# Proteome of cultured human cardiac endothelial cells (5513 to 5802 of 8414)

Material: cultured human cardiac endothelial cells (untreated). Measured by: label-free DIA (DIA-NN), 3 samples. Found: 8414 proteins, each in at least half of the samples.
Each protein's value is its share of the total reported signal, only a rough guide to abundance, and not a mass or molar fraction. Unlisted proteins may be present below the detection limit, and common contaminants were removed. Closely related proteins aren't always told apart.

| gene name | accession | protein | amount (ppm) | found in |
| --- | --- | --- | --- | --- |
| LRATD2 | Q96KN1 | Protein LRATD2 | 8.6 | 3/3 |
| CPNE7 | Q9UBL6 | Copine-7 | 8.6 | 3/3 |
| PISD | Q9UG56 | Phosphatidylserine decarboxylase proenzyme, mitochondrial | 8.6 | 3/3 |
| NCKIPSD | Q9NZQ3 | NCK-interacting protein with SH3 domain | 8.6 | 3/3 |
| BAG1 | Q99933 | BAG family molecular chaperone regulator 1 | 8.6 | 3/3 |
| PSMG4 | Q5JS54 | Proteasome assembly chaperone 4 | 8.6 | 3/3 |
| DPY19L3 | Q6ZPD9 | Protein C-mannosyl-transferase DPY19L3 | 8.6 | 3/3 |
| PI4KB | Q9UBF8 | Phosphatidylinositol 4-kinase beta | 8.6 | 3/3 |
| ATP13A3 | Q9H7F0 | Polyamine-transporting ATPase 13A3 | 8.6 | 3/3 |
| AKT2 | P31751 | RAC-beta serine/threonine-protein kinase | 8.5 | 3/3 |
| IQSEC1 | Q6DN90 | IQ motif and SEC7 domain-containing protein 1 | 8.5 | 3/3 |
| UPF3B | Q9BZI7 | Regulator of nonsense transcripts 3B | 8.5 | 3/3 |
| ELP4 | Q96EB1 | Elongator complex protein 4 | 8.5 | 3/3 |
| TNFAIP3 | P21580 | Tumor necrosis factor alpha-induced protein 3 | 8.5 | 3/3 |
| TTI2 | Q6NXR4 | TELO2-interacting protein 2 | 8.5 | 3/3 |
| TARS2 | Q9BW92 | Threonine--tRNA ligase, mitochondrial | 8.5 | 3/3 |
| ACVR1 | Q04771 | Activin receptor type-1 | 8.5 | 3/3 |
| ZMYM3 | Q14202 | Zinc finger MYM-type protein 3 | 8.5 | 3/3 |
| PPDPF | Q9H3Y8 | Pancreatic progenitor cell differentiation and proliferation factor | 8.5 | 3/3 |
| CRADD | P78560 | Death domain-containing protein CRADD | 8.5 | 3/3 |
| FBXO30 | Q8TB52 | F-box only protein 30 | 8.5 | 3/3 |
| NDUFAF5 | Q5TEU4 | Arginine-hydroxylase NDUFAF5, mitochondrial | 8.5 | 3/3 |
| DHFR | P00374 | Dihydrofolate reductase | 8.5 | 3/3 |
| BBX | Q8WY36 | HMG box transcription factor BBX | 8.5 | 3/3 |
| HAUS4 | Q9H6D7 | HAUS augmin-like complex subunit 4 | 8.5 | 3/3 |
| NEGR1 | Q7Z3B1 | Neuronal growth regulator 1 | 8.5 | 3/3 |
| EXTL2 | Q9UBQ6 | Exostosin-like 2 | 8.5 | 3/3 |
| BRAF | P15056 | Serine/threonine-protein kinase B-raf | 8.5 | 3/3 |
| OSBPL10 | Q9BXB5 | Oxysterol-binding protein-related protein 10 | 8.5 | 3/3 |
| RREB1 | Q92766 | Ras-responsive element-binding protein 1 | 8.5 | 3/3 |
| PRMT3 | O60678 | Protein arginine N-methyltransferase 3 | 8.4 | 3/3 |
| LIG1 | P18858 | DNA ligase 1 | 8.4 | 3/3 |
| SPPL2B | Q8TCT7 | Signal peptide peptidase-like 2B | 8.4 | 3/3 |
| FCHSD1 | Q86WN1 | F-BAR and double SH3 domains protein 1 | 8.4 | 3/3 |
| CMSS1 | Q9BQ75 | Protein CMSS1 | 8.4 | 3/3 |
| SPTY2D1 | Q68D10 | Protein SPT2 homolog | 8.4 | 3/3 |
| TAB2 | Q9NYJ8 | TGF-beta-activated kinase 1 and MAP3K7-binding protein 2 | 8.4 | 3/3 |
| LENG8 | Q96PV6 | Leukocyte receptor cluster member 8 | 8.4 | 3/3 |
| TRMT61B | Q9BVS5 | tRNA (adenine(58)-N(1))-methyltransferase, mitochondrial | 8.4 | 3/3 |
| EHMT2 | Q96KQ7 | Histone-lysine N-methyltransferase EHMT2 | 8.4 | 3/3 |
| PHLDA1 | Q8WV24 | Pleckstrin homology-like domain family A member 1 | 8.4 | 3/3 |
| IL1RL1 | Q01638 | Interleukin-1 receptor-like 1 | 8.4 | 3/3 |
| ARAF | P10398 | Serine/threonine-protein kinase A-Raf | 8.4 | 3/3 |
| DDA1 | Q9BW61 | DET1- and DDB1-associated protein 1 | 8.4 | 3/3 |
| SEMA3D | O95025 | Semaphorin-3D | 8.3 | 2/3 |
| ZDHHC3 | Q9NYG2 | Palmitoyltransferase ZDHHC3 | 8.3 | 3/3 |
| MRPL33 | O75394 | Large ribosomal subunit protein bL33m | 8.3 | 3/3 |
| PRPF39 | Q86UA1 | Pre-mRNA-processing factor 39 | 8.3 | 3/3 |
| PKN3 | Q6P5Z2 | Serine/threonine-protein kinase N3 | 8.3 | 3/3 |
| ASPM | Q8IZT6 | Abnormal spindle-like microcephaly-associated protein | 8.3 | 3/3 |
| ZNF830 | Q96NB3 | Zinc finger protein 830 | 8.3 | 3/3 |
| CNNM3 | Q8NE01 | Metal transporter CNNM3 | 8.3 | 3/3 |
| MARK3 | P27448 | MAP/microtubule affinity-regulating kinase 3 | 8.3 | 3/3 |
| USP11 | P51784 | Ubiquitin carboxyl-terminal hydrolase 11 | 8.3 | 3/3 |
| SLC46A3 | Q7Z3Q1 | Lysosomal proton-coupled steroid conjugate and bile acid symporter SLC46A3 | 8.3 | 3/3 |
| OGFOD3 | Q6PK18 | 2-oxoglutarate and iron-dependent oxygenase domain-containing protein 3 | 8.3 | 3/3 |
| TTL | Q8NG68 | Tubulin--tyrosine ligase | 8.3 | 3/3 |
| HEATR5B | Q9P2D3 | HEAT repeat-containing protein 5B | 8.3 | 3/3 |
| AP4S1 | Q9Y587 | AP-4 complex subunit sigma-1 | 8.3 | 3/3 |
| SIGIRR | Q6IA17 | Single Ig IL-1-related receptor | 8.3 | 3/3 |
| KIAA0319L | Q8IZA0 | Dyslexia-associated protein KIAA0319-like protein | 8.3 | 3/3 |
| UBIAD1 | Q9Y5Z9 | UbiA prenyltransferase domain-containing protein 1 | 8.2 | 3/3 |
| TCTN3 | Q6NUS6 | Tectonic-3 | 8.2 | 3/3 |
| DNLZ | Q5SXM8 | DNL-type zinc finger protein | 8.2 | 3/3 |
| FAR2 | Q96K12 | Fatty acyl-CoA reductase 2 | 8.2 | 3/3 |
| SUMO2 | P61956 | Small ubiquitin-related modifier 2 | 8.2 | 3/3 |
| SLC26A2 | P50443 | Sulfate transporter | 8.2 | 3/3 |
| PSMB10 | P40306 | Proteasome subunit beta type-10 | 8.2 | 3/3 |
| FBH1 | Q8NFZ0 | F-box DNA helicase 1 | 8.2 | 3/3 |
| CNEP1R1 | Q8N9A8 | Nuclear envelope phosphatase-regulatory subunit 1 | 8.2 | 3/3 |
| ARFRP1 | Q13795 | ADP-ribosylation factor-related protein 1 | 8.2 | 3/3 |
| SUFU | Q9UMX1 | Suppressor of fused homolog | 8.2 | 3/3 |
| TAF7 | Q15545 | Transcription initiation factor TFIID subunit 7 | 8.2 | 3/3 |
| CBX2 | Q14781 | Chromobox protein homolog 2 | 8.2 | 3/3 |
| MFN1 | Q8IWA4 | Mitofusin-1 | 8.2 | 3/3 |
| USP28 | Q96RU2 | Ubiquitin carboxyl-terminal hydrolase 28 | 8.2 | 3/3 |
| TMA16 | Q96EY4 | Translation machinery-associated protein 16 | 8.2 | 3/3 |
| PIKFYVE | Q9Y2I7 | 1-phosphatidylinositol 3-phosphate 5-kinase | 8.2 | 3/3 |
| PLEKHA5 | Q9HAU0 | Pleckstrin homology domain-containing family A member 5 | 8.2 | 3/3 |
| ADPRH | P54922 | ADP-ribosylhydrolase ARH1 | 8.2 | 3/3 |
| LRIF1 | Q5T3J3 | Ligand-dependent nuclear receptor-interacting factor 1 | 8.1 | 3/3 |
| SLC37A4 | O43826 | Glucose-6-phosphate exchanger SLC37A4 | 8.1 | 3/3 |
| GK | P32189 | Glycerol kinase | 8.1 | 3/3 |
| GNE | Q9Y223 | Bifunctional UDP-N-acetylglucosamine 2-epimerase/N-acetylmannosamine kinase | 8.1 | 3/3 |
| CNST | Q6PJW8 | Consortin | 8.1 | 3/3 |
| DCAF5 | Q96JK2 | DDB1- and CUL4-associated factor 5 | 8.1 | 3/3 |
| TAF10 | Q12962 | Transcription initiation factor TFIID subunit 10 | 8.1 | 3/3 |
| WSCD1 | Q658N2 | Sialate:O-sulfotransferase 1 | 8.1 | 3/3 |
| GCFC2 | P16383 | Intron Large complex component GCFC2 | 8.1 | 3/3 |
| OXR1 | Q8N573 | Oxidation resistance protein 1 | 8.1 | 3/3 |
| ANGPTL2 | Q9UKU9 | Angiopoietin-related protein 2 | 8.1 | 3/3 |
| METTL14 | Q9HCE5 | N(6)-adenosine-methyltransferase non-catalytic subunit METTL14 | 8.1 | 3/3 |
| SLC35B1 | P78383 | Solute carrier family 35 member B1 | 8.1 | 3/3 |
| THBS2 | P35442 | Thrombospondin-2 | 8.1 | 2/3 |
| DICER1 | Q9UPY3 | Endoribonuclease Dicer | 8.1 | 3/3 |
| FLT4 | P35916 | Vascular endothelial growth factor receptor 3 | 8.1 | 3/3 |
| AKAP10 | O43572 | A-kinase anchor protein 10, mitochondrial | 8.1 | 3/3 |
| PPP3CB | P16298 | Serine/threonine-protein phosphatase 2B catalytic subunit beta isoform | 8.1 | 3/3 |
| TFB2M | Q9H5Q4 | Dimethyladenosine transferase 2, mitochondrial | 8.1 | 3/3 |
| GMIP | Q9P107 | GEM-interacting protein | 8.1 | 3/3 |
| SFXN2 | Q96NB2 | Sideroflexin-2 | 8.1 | 3/3 |
| PDZD11 | Q5EBL8 | PDZ domain-containing protein 11 | 8.1 | 3/3 |
| ARHGAP5 | Q13017 | Rho GTPase-activating protein 5 | 8.1 | 3/3 |
| BPTF | Q12830 | Nucleosome-remodeling factor subunit BPTF | 8.1 | 3/3 |
| SLC2A6 | Q9UGQ3 | Solute carrier family 2, facilitated glucose transporter member 6 | 8.1 | 3/3 |
| TMEM35B | Q8NCS4 | Transmembrane protein 35B | 8 | 3/3 |
| KRI1 | Q8N9T8 | Protein KRI1 homolog | 8 | 3/3 |
| ORMDL2 | Q53FV1 | ORM1-like protein 2 | 8 | 3/3 |
| RIOK2 | Q9BVS4 | Serine/threonine-protein kinase RIO2 | 8 | 3/3 |
| ZNF740 | Q8NDX6 | Zinc finger protein 740 | 8 | 3/3 |
| SFSWAP | Q12872 | Splicing factor, suppressor of white-apricot homolog | 8 | 3/3 |
| VRK2 | Q86Y07 | Serine/threonine-protein kinase VRK2 | 8 | 3/3 |
| ASF1B | Q9NVP2 | Histone chaperone ASF1B | 8 | 3/3 |
| RCOR1 | Q9UKL0 | REST corepressor 1 | 8 | 3/3 |
| RAB31 | Q13636 | Ras-related protein Rab-31 | 8 | 3/3 |
| TAF9/TAF9B | Q16594 | Transcription initiation factor TFIID subunit 9 | 8 | 3/3 |
| PKHD1L1 | Q86WI1 | Fibrocystin-L | 8 | 2/3 |
| RBM6 | P78332 | RNA-binding protein 6 | 8 | 3/3 |
| PLA2G4A | P47712 | Cytosolic phospholipase A2 | 8 | 3/3 |
| GPSM3 | Q9Y4H4 | G-protein-signaling modulator 3 | 8 | 3/3 |
| LTBP4 | Q8N2S1 | Latent-transforming growth factor beta-binding protein 4 | 8 | 3/3 |
| ZMIZ1 | Q9ULJ6 | Zinc finger MIZ domain-containing protein 1 | 8 | 3/3 |
| ATPAF1 | Q5TC12 | ATP synthase mitochondrial F1 complex assembly factor 1 | 8 | 3/3 |
| CFH | P08603 | Complement factor H | 8 | 3/3 |
| SSNA1 | O43805 | Microtubule nucleation factor SSNA1 | 8 | 3/3 |
| RWDD1 | Q9H446 | RWD domain-containing protein 1 | 8 | 3/3 |
| COQ6 | Q9Y2Z9 | Ubiquinone biosynthesis monooxygenase COQ6, mitochondrial | 8 | 3/3 |
| TUBB1 | Q9H4B7 | Tubulin beta-1 chain | 7.9 | 3/3 |
| SIRT3 | Q9NTG7 | NAD-dependent protein deacetylase sirtuin-3, mitochondrial | 7.9 | 3/3 |
| ELF2 | Q15723 | ETS-related transcription factor Elf-2 | 7.9 | 3/3 |
| GJA4 | P35212 | Gap junction alpha-4 protein | 7.9 | 2/3 |
| MICA | Q29983 | MHC class I polypeptide-related sequence A | 7.9 | 3/3 |
| BSDC1 | Q9NW68 | BSD domain-containing protein 1 | 7.9 | 3/3 |
| TRIM38 | O00635 | E3 ubiquitin-protein ligase TRIM38 | 7.9 | 3/3 |
| SH3PXD2A | Q5TCZ1 | SH3 and PX domain-containing protein 2A | 7.9 | 3/3 |
| PIP5K1A | Q99755 | Phosphatidylinositol 4-phosphate 5-kinase type-1 alpha | 7.9 | 3/3 |
| KDM5B | Q9UGL1 | Lysine-specific demethylase 5B | 7.9 | 3/3 |
| NCOA3 | Q9Y6Q9 | Nuclear receptor coactivator 3 | 7.9 | 3/3 |
| TATDN3 | Q17R31 | Deoxyribonuclease TATDN3 | 7.9 | 3/3 |
| SNX19 | Q92543 | Sorting nexin-19 | 7.9 | 3/3 |
| MON1A | Q86VX9 | Vacuolar fusion protein MON1 homolog A | 7.9 | 3/3 |
| TBC1D2 | Q9BYX2 | TBC1 domain family member 2A | 7.9 | 3/3 |
| NT5DC3 | Q86UY8 | 5'-nucleotidase domain-containing protein 3 | 7.9 | 3/3 |
| APPL2 | Q8NEU8 | DCC-interacting protein 13-beta | 7.9 | 3/3 |
| OSBPL11 | Q9BXB4 | Oxysterol-binding protein-related protein 11 | 7.9 | 3/3 |
| BCAR3 | O75815 | Breast cancer anti-estrogen resistance protein 3 | 7.9 | 3/3 |
| IRAK1 | P51617 | Interleukin-1 receptor-associated kinase 1 | 7.9 | 3/3 |
| ARHGAP12 | Q8IWW6 | Rho GTPase-activating protein 12 | 7.9 | 3/3 |
| CUX1 | P39880 | Homeobox protein cut-like 1 | 7.8 | 3/3 |
| STRIP2 | Q9ULQ0 | Striatin-interacting protein 2 | 7.8 | 3/3 |
| CHN1 | P15882 | N-chimaerin | 7.8 | 3/3 |
| MTA3 | Q9BTC8 | Metastasis-associated protein MTA3 | 7.8 | 3/3 |
| TRMU | O75648 | Mitochondrial tRNA-specific 2-thiouridylase 1 | 7.8 | 3/3 |
| FYB1 | O15117 | FYN-binding protein 1 | 7.8 | 3/3 |
| ACYP2 | P14621 | Acylphosphatase-2 | 7.8 | 3/3 |
| CIC | Q96RK0 | Protein capicua homolog | 7.8 | 3/3 |
| TMEM131 | Q92545 | Transmembrane protein 131 | 7.8 | 3/3 |
| ARSK | Q6UWY0 | Arylsulfatase K | 7.8 | 3/3 |
| NFATC2IP | Q8NCF5 | NFATC2-interacting protein | 7.8 | 3/3 |
| SLITRK4 | Q8IW52 | SLIT and NTRK-like protein 4 | 7.8 | 2/3 |
| RFC1 | P35251 | Replication factor C subunit 1 | 7.8 | 3/3 |
| RMND5A | Q9H871 | E3 ubiquitin-protein transferase RMND5A | 7.8 | 3/3 |
| PDCD2L | Q9BRP1 | Programmed cell death protein 2-like | 7.8 | 3/3 |
| KIF3C/KIF3B | O14782 | Kinesin-like protein KIF3C | 7.8 | 3/3 |
| WAPL | Q7Z5K2 | Wings apart-like protein homolog | 7.8 | 3/3 |
| PFKFB3 | Q16875 | 6-phosphofructo-2-kinase/fructose-2,6-bisphosphatase 3 | 7.8 | 3/3 |
| PARP9 | Q8IXQ6 | Protein mono-ADP-ribosyltransferase PARP9 | 7.8 | 3/3 |
| NFXL1 | Q6ZNB6 | NF-X1-type zinc finger protein NFXL1 | 7.8 | 3/3 |
| SCD | O00767 | Stearoyl-CoA desaturase | 7.8 | 3/3 |
| POLA1 | P09884 | DNA polymerase alpha catalytic subunit | 7.8 | 3/3 |
| TAF6L | Q9Y6J9 | TAF6-like RNA polymerase II p300/CBP-associated factor-associated factor 65 kDa subunit 6L | 7.8 | 3/3 |
| ROR1 | Q01973 | Inactive tyrosine-protein kinase transmembrane receptor ROR1 | 7.8 | 3/3 |
| CHPT1 | Q8WUD6 | Cholinephosphotransferase 1 | 7.7 | 3/3 |
| SLC39A11 | Q8N1S5 | Zinc transporter ZIP11 | 7.7 | 3/3 |
| TDG | Q13569 | G/T mismatch-specific thymine DNA glycosylase | 7.7 | 3/3 |
| CEP41 | Q9BYV8 | Centrosomal protein of 41 kDa | 7.7 | 3/3 |
| ELOA | Q14241 | Elongin-A | 7.7 | 3/3 |
| SAMD4B | Q5PRF9 | Protein Smaug homolog 2 | 7.7 | 3/3 |
| PREX2 | Q70Z35 | Phosphatidylinositol 3,4,5-trisphosphate-dependent Rac exchanger 2 protein | 7.7 | 3/3 |
| COX15 | Q7KZN9 | Heme A synthase COX15 | 7.7 | 3/3 |
| CRYBG3 | Q68DQ2 | Very large A-kinase anchor protein | 7.7 | 3/3 |
| MAP3K7 | O43318 | Mitogen-activated protein kinase kinase kinase 7 | 7.7 | 3/3 |
| RNF25 | Q96BH1 | E3 ubiquitin-protein ligase RNF25 | 7.7 | 3/3 |
| CCDC51 | Q96ER9 | Mitochondrial potassium channel | 7.7 | 3/3 |
| ENGASE | Q8NFI3 | Cytosolic endo-beta-N-acetylglucosaminidase | 7.7 | 3/3 |
| CRYBG1 | Q9Y4K1 | Beta/gamma crystallin domain-containing protein 1 | 7.7 | 3/3 |
| ANAPC16 | Q96DE5 | Anaphase-promoting complex subunit 16 | 7.7 | 3/3 |
| RARS2 | Q5T160 | Probable arginine--tRNA ligase, mitochondrial | 7.7 | 3/3 |
| PDE8A | O60658 | High affinity cAMP-specific and IBMX-insensitive 3',5'-cyclic phosphodiesterase 8A | 7.7 | 3/3 |
| ALG3 | Q92685 | Dol-P-Man:Man(5)GlcNAc(2)-PP-Dol alpha-1,3-mannosyltransferase | 7.7 | 3/3 |
| TTC5 | Q8N0Z6 | Tetratricopeptide repeat protein 5 | 7.7 | 3/3 |
| FHIP2B | Q86V87 | FHF complex subunit HOOK-interacting protein 2B | 7.7 | 3/3 |
| GTPBP6 | O43824 | Putative GTP-binding protein 6 | 7.7 | 3/3 |
| KCNAB2 | Q13303 | Voltage-gated potassium channel subunit beta-2 | 7.7 | 3/3 |
| GPCPD1 | Q9NPB8 | Glycerophosphocholine phosphodiesterase GPCPD1 | 7.7 | 3/3 |
| WDFY3 | Q8IZQ1 | WD repeat and FYVE domain-containing protein 3 | 7.7 | 3/3 |
| FECH | P22830 | Ferrochelatase, mitochondrial | 7.7 | 3/3 |
| TRPC4AP | Q8TEL6 | Short transient receptor potential channel 4-associated protein | 7.7 | 3/3 |
| ARHGAP10 | A1A4S6 | Rho GTPase-activating protein 10 | 7.7 | 3/3 |
| NABP2 | Q9BQ15 | SOSS complex subunit B1 | 7.7 | 3/3 |
| CDK12 | Q9NYV4 | Cyclin-dependent kinase 12 | 7.7 | 3/3 |
| NHSL1 | Q5SYE7 | NHS-like protein 1 | 7.6 | 3/3 |
| ANAPC2 | Q9UJX6 | Anaphase-promoting complex subunit 2 | 7.6 | 3/3 |
| LRWD1 | Q9UFC0 | Leucine-rich repeat and WD repeat-containing protein 1 | 7.6 | 3/3 |
| ICOSLG | O75144 | ICOS ligand | 7.6 | 3/3 |
| ANKRD52 | Q8NB46 | Serine/threonine-protein phosphatase 6 regulatory ankyrin repeat subunit C | 7.6 | 3/3 |
| ARHGAP23 | Q9P227 | Rho GTPase-activating protein 23 | 7.6 | 3/3 |
| TEP1 | Q99973 | Telomerase protein component 1 | 7.6 | 3/3 |
| TXNIP | Q9H3M7 | Thioredoxin-interacting protein | 7.6 | 3/3 |
| LRCH4 | O75427 | Leucine-rich repeat and calponin homology domain-containing protein 4 | 7.6 | 3/3 |
| FES | P07332 | Tyrosine-protein kinase Fes/Fps | 7.6 | 3/3 |
| APBA3 | O96018 | Amyloid-beta A4 precursor protein-binding family A member 3 | 7.6 | 3/3 |
| SERPINE2 | P07093 | Glia-derived nexin | 7.6 | 3/3 |
| ST3GAL1 | Q11201 | CMP-N-acetylneuraminate-beta-galactosamide-alpha-2,3-sialyltransferase 1 | 7.6 | 3/3 |
| WASF1 | Q92558 | Actin-binding protein WASF1 | 7.6 | 3/3 |
| KATNB1 | Q9BVA0 | Katanin p80 WD40 repeat-containing subunit B1 | 7.6 | 3/3 |
| LMCD1 | Q9NZU5 | LIM and cysteine-rich domains protein 1 | 7.6 | 3/3 |
| GAN | Q9H2C0 | Gigaxonin | 7.6 | 3/3 |
| BORCS8 | Q96FH0 | BLOC-1-related complex subunit 8 | 7.6 | 3/3 |
| GPAT3 | Q53EU6 | Glycerol-3-phosphate acyltransferase 3 | 7.5 | 3/3 |
| RELN | P78509 | Reelin | 7.5 | 3/3 |
| ERI1 | Q8IV48 | 3'-5' exoribonuclease 1 | 7.5 | 3/3 |
| RTN4IP1 | Q8WWV3 | NAD(P)H oxidoreductase RTN4IP1, mitochondrial | 7.5 | 3/3 |
| DENND11 | A4D1U4 | DENN domain-containing protein 11 | 7.5 | 3/3 |
| STON1 | Q9Y6Q2 | Stonin-1 | 7.5 | 3/3 |
| ZFAND6 | Q6FIF0 | AN1-type zinc finger protein 6 | 7.5 | 3/3 |
| IVNS1ABP | Q9Y6Y0 | Influenza virus NS1A-binding protein | 7.5 | 3/3 |
| TOMM40L | Q969M1 | Mitochondrial import receptor subunit TOM40B | 7.5 | 3/3 |
| DGKZ | Q13574 | Diacylglycerol kinase zeta | 7.5 | 3/3 |
| CCL14 | Q16627 | C-C motif chemokine 14 | 7.5 | 3/3 |
| PDE3A | Q14432 | cGMP-inhibited 3',5'-cyclic phosphodiesterase 3A | 7.5 | 3/3 |
| MED16 | Q9Y2X0 | Mediator of RNA polymerase II transcription subunit 16 | 7.5 | 3/3 |
| PHLDA2 | Q53GA4 | Pleckstrin homology-like domain family A member 2 | 7.5 | 3/3 |
| SLC25A46 | Q96AG3 | Mitochondrial outer membrane protein SLC25A46 | 7.5 | 3/3 |
| CYTH2 | Q99418 | Cytohesin-2 | 7.5 | 3/3 |
| USP13 | Q92995 | Ubiquitin carboxyl-terminal hydrolase 13 | 7.5 | 3/3 |
| CHAC2 | Q8WUX2 | Glutathione-specific gamma-glutamylcyclotransferase 2 | 7.5 | 3/3 |
| FASTKD2 | Q9NYY8 | FAST kinase domain-containing protein 2, mitochondrial | 7.5 | 3/3 |
| TIMM10B | Q9Y5J6 | Mitochondrial import inner membrane translocase subunit Tim10 B | 7.5 | 3/3 |
| PLA2G4C | Q9UP65 | Cytosolic phospholipase A2 gamma | 7.5 | 3/3 |
| OSBPL7 | Q9BZF2 | Oxysterol-binding protein-related protein 7 | 7.5 | 3/3 |
| GEMIN2 | O14893 | Gem-associated protein 2 | 7.5 | 3/3 |
| MLST8 | Q9BVC4 | Target of rapamycin complex subunit LST8 | 7.5 | 3/3 |
| ACSL5 | Q9ULC5 | Long-chain-fatty-acid--CoA ligase 5 | 7.5 | 3/3 |
| NEXN | Q0ZGT2 | Nexilin | 7.5 | 3/3 |
| ACBD5 | Q5T8D3 | Acyl-CoA-binding domain-containing protein 5 | 7.5 | 3/3 |
| PNPLA8 | Q9NP80 | Calcium-independent phospholipase A2-gamma | 7.5 | 3/3 |
| TMEM44 | Q2T9K0 | Transmembrane protein 44 | 7.5 | 3/3 |
| BCL9L | Q86UU0 | B-cell CLL/lymphoma 9-like protein | 7.4 | 3/3 |
| LRRC14 | Q15048 | Leucine-rich repeat-containing protein 14 | 7.4 | 3/3 |
| TNFRSF10D | Q9UBN6 | Tumor necrosis factor receptor superfamily member 10D | 7.4 | 3/3 |
| DRAM2 | Q6UX65 | DNA damage-regulated autophagy modulator protein 2 | 7.4 | 3/3 |
| INTS6L/INTS6 | Q5JSJ4 | Integrator complex subunit 6-like | 7.4 | 3/3 |
| KBTBD2 | Q8IY47 | Kelch repeat and BTB domain-containing protein 2 | 7.4 | 3/3 |
| GPAT4 | Q86UL3 | Glycerol-3-phosphate acyltransferase 4 | 7.4 | 3/3 |
| SGSM3 | Q96HU1 | Small G protein signaling modulator 3 | 7.4 | 3/3 |
| RCHY1 | Q96PM5 | RING finger and CHY zinc finger domain-containing protein 1 | 7.4 | 3/3 |
| MEN1 | O00255 | Menin | 7.4 | 3/3 |
| ZSWIM8 | A7E2V4 | Zinc finger SWIM domain-containing protein 8 | 7.4 | 3/3 |
| TBXAS1 | P24557 | Thromboxane-A synthase | 7.4 | 3/3 |
| TTC13 | Q8NBP0 | Tetratricopeptide repeat protein 13 | 7.4 | 3/3 |
| GEMIN6 | Q8WXD5 | Gem-associated protein 6 | 7.4 | 3/3 |
| GIGYF1 | O75420 | GRB10-interacting GYF protein 1 | 7.4 | 3/3 |
| WDR7 | Q9Y4E6 | WD repeat-containing protein 7 | 7.4 | 3/3 |
| BMP6 | P22004 | Bone morphogenetic protein 6 | 7.4 | 3/3 |
| TRAPPC10 | P48553 | Trafficking protein particle complex subunit 10 | 7.4 | 3/3 |
| NME6 | O75414 | Nucleoside diphosphate kinase 6 | 7.4 | 3/3 |
| ARMH3 | Q5T2E6 | Armadillo-like helical domain-containing protein 3 | 7.4 | 3/3 |
| CDC42EP3 | Q9UKI2 | Cdc42 effector protein 3 | 7.4 | 3/3 |
| BNIP3L | O60238 | BCL2/adenovirus E1B 19 kDa protein-interacting protein 3-like | 7.4 | 3/3 |
| DAB2IP | Q5VWQ8 | Disabled homolog 2-interacting protein | 7.3 | 3/3 |
| TRIM44 | Q96DX7 | Tripartite motif-containing protein 44 | 7.3 | 3/3 |
| SRGAP1 | Q7Z6B7 | SLIT-ROBO Rho GTPase-activating protein 1 | 7.3 | 3/3 |
| TRAFD1 | O14545 | TRAF-type zinc finger domain-containing protein 1 | 7.3 | 3/3 |
| PHACTR4 | Q8IZ21 | Phosphatase and actin regulator 4 | 7.3 | 3/3 |
| KTI12 | Q96EK9 | Protein KTI12 homolog | 7.3 | 3/3 |
| ANKMY2 | Q8IV38 | Ankyrin repeat and MYND domain-containing protein 2 | 7.3 | 3/3 |
| CAMSAP1 | Q5T5Y3 | Calmodulin-regulated spectrin-associated protein 1 | 7.3 | 3/3 |
| UBAC1 | Q9BSL1 | Ubiquitin-associated domain-containing protein 1 | 7.3 | 3/3 |
| KIF3A | Q9Y496 | Kinesin-like protein KIF3A | 7.3 | 3/3 |
| FGD1 | P98174 | FYVE, RhoGEF and PH domain-containing protein 1 | 7.3 | 3/3 |
| SOS1 | Q07889 | Son of sevenless homolog 1 | 7.3 | 3/3 |
| LBH | Q53QV2 | Protein LBH | 7.3 | 3/3 |
| OTUD7B | Q6GQQ9 | OTU domain-containing protein 7B | 7.3 | 3/3 |
| MED20 | Q9H944 | Mediator of RNA polymerase II transcription subunit 20 | 7.3 | 3/3 |
| ANKRD13D | Q6ZTN6 | Ankyrin repeat domain-containing protein 13D | 7.3 | 3/3 |
| FBXW9 | Q5XUX1 | F-box/WD repeat-containing protein 9 | 7.3 | 3/3 |
| COL6A2 | P12110 | Collagen alpha-2(VI) chain | 7.3 | 3/3 |
| DNAJB2 | P25686 | DnaJ homolog subfamily B member 2 | 7.3 | 3/3 |
| NCAPH2 | Q6IBW4 | Condensin-2 complex subunit H2 | 7.3 | 3/3 |